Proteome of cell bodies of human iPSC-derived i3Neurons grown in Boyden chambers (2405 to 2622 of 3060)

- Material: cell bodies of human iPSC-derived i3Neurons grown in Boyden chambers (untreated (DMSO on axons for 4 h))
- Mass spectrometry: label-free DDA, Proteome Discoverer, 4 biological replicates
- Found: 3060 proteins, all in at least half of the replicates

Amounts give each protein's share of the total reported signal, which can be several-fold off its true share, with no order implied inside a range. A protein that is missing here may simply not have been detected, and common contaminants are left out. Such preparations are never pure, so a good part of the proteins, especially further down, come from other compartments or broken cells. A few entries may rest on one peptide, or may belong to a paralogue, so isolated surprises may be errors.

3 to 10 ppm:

- ABCF3
- ACAA1
- ADGRL2
- ADPRS
- AHNAK2
- AKR1C2
- AMER2
- ANXA3
- APOE
- ARHGAP17
- ARMCX1
- ARMCX2
- ASH2L
- ATG4B
- ATP13A1
- BABAM2
- BAIAP2
- BCAP29
- BID
- BPNT2
- CACNB1
- CAMKK2
- CDV3
- CELF4
- CHAMP1
- CHMP5
- CHN1
- CHORDC1
- CLPTM1L
- CLPX
- CNTN5
- COPS7A
- CPPED1
- CRNKL1
- CRYZL1
- CUL4A
- DACH1
- DDX24
- DHRS1
- DHX38
- DLG4
- DNAJC19
- DOCK11
- DPY30
- DUT
- ELP2
- EMC4
- ENDOD1
- EPN1
- EPN2
- EXOSC2
- EXOSC4
- EXOSC9
- FAM120B
- FAM171A2
- FAM3C
- FILIP1L
- FIP1L1
- FKBP2
- FMN2
- FOCAD
- FUBP3
- FUT9
- GABARAP
- GBF1
- GCSH
- GFM2
- GMIP
- GNPAT
- GOLGA2
- GPR89B
- GSTK1
- GTF3C3
- H1-4
- HAT1
- HDDC2
- HERC1
- HINT3
- IFIT5
- IKBIP
- IQSEC1
- JAGN1
- KIAA0930
- KPNA1
- LAMC1
- LDAH
- LMAN2L
- LYRM7
- LYZ
- LZIC
- MADD
- MAP2K6
- MCCC1
- MCM3
- METAP2
- MEX3A
- MGST1
- MIA3
- MLLT11
- MMGT1
- MRPL1
- MRPL39
- MRPS9
- MVP
- NAA25
- NCBP3
- NDUFA11
- NDUFB7
- NDUFB8
- NELFE
- NELL2
- NLGN2
- NOL6
- NRP1
- NTM
- NUDT5
- NXF1
- P3H1
- PACS2
- PANX1
- PAPOLA
- PBDC1
- PCSK2
- PDCD5
- PDE12
- PDK3
- PDP1
- PELO
- PIP5K1C
- PITPNM2
- PLPBP
- PLS3
- PML
- PMM1
- PNPLA6
- POGLUT1
- POLDIP3
- PPIH
- PPP1R14B
- PPP2R5C
- PPP6R2
- PREB
- PREPL
- PRPF4
- PRPSAP1
- PRRC2C
- PRRT2
- PTPRT
- PYM1
- RAB3C
- RAB3D
- RAB8A
- RABGGTA
- RABL6
- RBBP5
- RBM26
- RCOR2
- RETREG2
- RHOC
- RNF2
- RPS6KA3
- SCAI
- SCN9A
- SCYL1
- SDCBP
- SEC13
- SEC16A
- SLC30A9
- SLC35F6
- SLC4A7
- SMPD4
- SNRPG
- SNX1
- SRPK2
- STAU2
- STRN3
- STRN4
- STXBP3
- SUN1
- SYT5
- TBC1D10B
- TBRG4
- TCEA1
- TCERG1
- TCOF1
- TMEM41B
- TMEM50A
- TMOD3
- TNKS1BP1
- TP53I3
- TRAF6
- TRAPPC6B
- TRAPPC8
- TRIM33
- TRMT1
- TRRAP
- TSC2
- TSC22D1
- UBA5
- UBXN1
- UGT8
- UNC79
- UROD
- VPS13C
- VPS41
- VPS50
- VPS52
- VPS8
- WASHC4
- WDR13
- WDR6
- WIPI2
- XAB2
- XRCC4
- YIPF5
- YTHDF3
- ZC3H7B
- ZPR1